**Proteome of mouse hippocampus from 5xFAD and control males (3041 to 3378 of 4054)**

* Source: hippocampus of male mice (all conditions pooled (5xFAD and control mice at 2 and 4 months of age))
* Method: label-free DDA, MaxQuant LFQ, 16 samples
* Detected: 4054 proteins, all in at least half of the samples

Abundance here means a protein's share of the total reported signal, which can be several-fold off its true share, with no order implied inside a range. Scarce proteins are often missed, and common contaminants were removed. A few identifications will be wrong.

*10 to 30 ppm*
Gene	Accession
2310061I04Rik	B8JJ66
Aacs	Q9D2R0
Abcg2	Q7TMS5
Abraxas2	Q3TCJ1
Acap3	A2ADA6
Adck1	Q9D0L4
Adcy5/Adcy6	P84309
Adcyap1r1	P70205
Agap1	Q8BXK8
Agpat1	O35083
Agpat5	Q9D1E8
Ahi1	Q8K3E5
Aida	Q8C4Q6
Als2	Q920R0
Anp32b	Q9EST5
Ap1s1	P61967
Ap3b1	Q9Z1T1
Ap3m1	Q9JKC8
Aprt	P08030
Arc	Q9WV31
Arfip1	G5E8V9
Arhgef17	Q80U35
Arl1	P61211
Arpp21	Q9DCB4
Arsa	P50428
Aspscr1	Q8VBT9
Ate1	Q9Z2A5
Atg16l1	Q8C0J2
Atg9a	Q68FE2
Atpaf1	Q811I0
Babam2	Q8K3W0
Bckdhb	Q6P3A8
Birc6	O88738
Bmpr2	O35607
Brox	Q8K2Q7
Bsdc1	Q80Y55
Btf3	Q64152
Bzw2	Q91VK1
Cacna1c	A0A087WQT9
Camk1	Q91YS8
Camlg	P49070
Cav1	P49817
Ccdc124	Q9D8X2
Ccdc136	Q3TVA9
Ccdc51	Q3URS9
Ccdc92	Q8VDN4
Cdc5l	Q6A068
Cetn2	Q9R1K9
Chkb	O55229
Chmp6	P0C0A3
Chrm1	P12657
Cirbp	P60824
Clec16a	Q80U30
Clec2l	P0C7M9
Clptm1	Q8VBZ3
Cmtr1	Q9DBC3
Cnnm1	Q0GA42
Cnot9	Q9JKY0
Coa3	Q9D2R6
Commd3	Q63829
Comt	O88587
Coq7	P97478
Cpeb3	Q7TN99
Cplx3	Q8R1B5
Cpped1	Q8BFS6
Cpsf7	Q8BTV2
Cpt2	P52825
Crtac1	Q8R555
Cryzl2	Q3UNZ8
Cspg4	Q8VHY0
Ctsa	P16675
Cyp2d22	Q9JKY7
Czib	Q8BHG2
Dap3	Q9ER88
Dctn5	Q9QZB9
Ddc	O88533
Ddhd1	Q80YA3
Ddi2	A2ADY9
Ddx46	Q569Z5
Denr	Q9CQJ6
Dgkq	Q6P5E8
Dhps	Q3TXU5
Dmac2l	Q9CRA7
Dnajc19	Q9CQV7
Drg1	P32233
Dynlt3	P56387
Eefsec	Q9JHW4
Ehbp1	Q69ZW3
Eif2b1	Q99LC8
Eif2b3	B1AUN3
Eif2b4	Q61749
Emc7	Q9EP72
Erich5	Q8K0S2
F3	P20352
Faah	O08914
Fam120c	Q8C3F2
Fam241b	Q9D882
Fam81a	Q3UXZ6
Fbxo22	Q78JE5
Fcsk	Q7TMC8
Fgb	Q8K0E8
Flnb	Q80X90
Fsd1l	Q8BYN5
Fundc1	Q9DB70
Fxyd6	Q9D164
Gabra4	Q9D6F4
Gatad2b	Q8VHR5
Gfod1	Q3UHD2
Gfra2	O08842
Gfus	P23591
Ghitm	Q91VC9
Gigyf2	Q6Y7W8
Gjc3	Q921C1
Gng13	Q9JMF3
Golga2	Q921M4
Gpt2	Q8BGT5
Grcc10	O35127
Gsdme	Q9Z2D3
Gspt2	Q149F3
Gucy1a1	Q9ERL9
H1f10	Q80ZM5
Hcn2	O88703
Hcn4	O70507
Hddc3	Q9D114
Heatr5b	Q8C547
Hecw2	Q6I6G8
Hexa	P29416
Hspa12b	Q9CZJ2
Hspbp1	Q99P31
Htatsf1	Q8BGC0
Igsf21	Q7TNR6
Inpp5f	Q8CDA1
Isca1	Q9D924
Isoc1	Q91V64
Itpk1	Q8BYN3
Jph3	Q9ET77
Kcna2	P63141
Kcnb1	Q03717
Kcnj6	P48542
Kidins220	E9Q9B7
Kif5a	P33175
Klhl22	Q99JN2
Kpna6	O35345
Lama2	Q60675
Lamp2	P17047
Lars2	Q8VDC0
Lclat1	Q3UN02
Lgi2	Q8K4Z0
Limch1	Q3UH68
Lmbrd2	Q8C561
Lpgat1	Q91YX5
Lrrc4c	Q8C031
Lrrc73	B2RWC4
Lsm12	Q9D0R8
Luc7l3	Q5SUF2
Lynx1	Q9WVC2
Lztfl1	Q9JHQ5
Maea	Q4VC33
Map2k7	Q8CE90
Mcrip1	Q3UGS4
Mdp1	Q9D967
Mfsd4a	Q6PDC8
Mfsd6	Q8CBH5
Mlst8	Q9DCJ1
Mmaa	Q8C7H1
Mmab	Q9D273
Mmgt1	Q8K273
Mocs3	A2BDX3
Mpdz	Q8VBX6
Mrps18b	Q99N84
Mrps34	Q9JIK9
Mrrf	Q9D6S7
Msrb2	Q78J03
Naa10	Q9QY36
Naa35	Q6PHQ8
Ncbp1	Q3UYV9
Ndufaf3	Q9JKL4
Ndufaf4	Q9D1H6
Ndufaf5	A2APY7
Nid2	O88322
Nlgn1	Q99K10
Noct	O35710
Nrn1	Q8CFV4
Nsdhl	Q9R1J0
Nsg2	P47759
Nudcd2	Q9CQ48
Numb	Q9QZS3
Nup205	B9EJ54
Osbp2	Q5QNQ6
Osbpl2	Q8BX94
P33monox	Q9DBN4
Pak5	Q8C015
Pank4	Q80YV4
Pcbd1	P61458
Pcdh7	E9Q2S0
Pcp4l1	Q6W8Q3
Pcsk2	P21661
Pex11b	Q9Z210
Pgs1	Q8BHF7
Phaf1	Q922R1
Phkb	Q7TSH2
Pi4k2a	Q2TBE6
Plbd2	Q3TCN2
Plcd1	Q8R3B1
Plin3	Q9DBG5
Plpp1	Q61469
Pnkd	Q69ZP3
Poldip3	Q8BG81
Polr2h	Q923G2
Pon2	Q62086
Ppat	Q8CIH9
Ppih	Q9D868
Ppp1r12b	Q8BG95
Ppp2r5b	Q6PD28
Ppp4r4	Q8C0Y0
Prkaa2	Q8BRK8
Prkag1	O54950
Prps2	Q9CS42
Prune2	Q52KR3
Ptpmt1	Q66GT5
Ptpn5	P54830
Ptprj	Q64455
Ptprn	Q60673
Ptrhd1	D3Z4S3
Pts	Q9R1Z7
QNG1	G3X8U3
Rab9a	Q9R0M6
Ralbp1	Q62172
Rasgrp1	Q9Z1S3
Rb1cc1	Q9ESK9
Rbm25	B2RY56
Rbm8a	Q9CWZ3
Rbp1	Q00915
Rbx1	P62878
Rcc1	Q8VE37
Reep1	Q8BGH4
Rer1	Q9CQU3
Rfk	Q8CFV9
Rgs10	Q9CQE5
Rgs6	Q9Z2H2
Rhot2	Q8JZN7
Ripor1	Q68FE6
Rlbp1	Q9Z275
S100a6	P14069
Sap18	O55128
Scn1a	A2APX8
Sco1	Q5SUC9
Sco2	Q8VCL2
Sdc3	Q64519
Sdf2	Q9DCT5
Sec61a2	Q9JLR1
Sec62	Q8BU14
Seh1l	Q8R2U0
Selenot	P62342
Sema4a	Q62178
Sema4d	O09126
Serpina1b	P22599
Serpine2	Q07235
Serpinh1	P19324
Sestd1	Q80UK0
Sf3b5	Q923D4
Sf3b6	P59708
Sh2d5	Q8JZW5
Sh3kbp1	Q8R550
Shfl	Q8CAK3
Slc16a7	O70451
Slc25a44	Q8BGF9
Slc39a12	Q5FWH7
Slc4a3	P16283
Slc6a6	O35316
Smarcd1	Q61466
Smarce1	O54941
Smcr8	Q3UMB5
Snrk	Q8VDU5
Snrnp40	Q6PE01
Snrpg	P62309
Snx15	Q91WE1
Snx16	Q8C080
Spcs2	Q9CYN2
Spryd7	Q3TFQ1
Srsf6	Q3TWW8
Ssr1	Q9CY50
Ssrp1	Q08943
Stat3	P42227
Strada	Q3UUJ4
Stx17	Q9D0I4
Supv3l1	Q80YD1
Svip	Q3UZP4
Syt17	Q920M7
Tbc1d17	Q8BYH7
Tbk1	Q9WUN2
Tbl1xr1	Q8BHJ5
Tcp11l1	Q8BTG3
Tgm2	P21981
Tiam1	Q60610
Tmco1	Q921L3
Tmem121b	Q99MX7
Tmem126a	Q9D8Y1
Tmsb15l	Q8C0W0
Tpmt	O55060
Tra2a	Q6PFR5
Trappc12	Q8K2L8
Trappc13	Q3TIR1
Ttbk1	Q6PCN3
Ttc1	Q91Z38
Ttc9	Q3V038
Ttpal	Q9D3D0
Tubg1	P83887
Txndc12	Q9CQU0
U2surp	Q6NV83
Uap1l1	Q3TW96
Ubr1	O70481
Uck1	P52623
Ufc1	Q9CR09
Umps	P13439
Uqcc1	Q9CWU6
Urod	P70697
Usp32	F8VPZ3
Usp4	P35123
Vamp4	O70480
Vamp7	P70280
Vcam1	P29533
Vps26c	O35075
Vps28	Q9D1C8
Vps4b	P46467
Vps8	Q0P5W1
Wdr20	Q3UWE6
Wdr45	Q91VM3
Wdr45b	Q9CR39
Wnk1	P83741
Xkr4	Q5GH67
Yars2	Q8BYL4
Zdhhc5	Q8VDZ4
Zfyve1	Q810J8
Znf326	O88291
Znf512	Q69Z99
Zwint	Q9CQU5
Zyg11b	Q3UFS0